## OsJ_02570, N-acetyltransferase domain-containing protein in Oryza sativa

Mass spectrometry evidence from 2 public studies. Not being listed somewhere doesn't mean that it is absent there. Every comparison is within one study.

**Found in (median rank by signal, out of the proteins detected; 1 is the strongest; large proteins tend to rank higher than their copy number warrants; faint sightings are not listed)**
* seed; rank 2400 of 6000 (1 study)
* leaf; rank 4200 of 7700 (2 studies, 4100 to 4200)

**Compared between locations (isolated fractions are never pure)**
* Oryza sativa; seed vs leaf: 1.9x higher (n=3)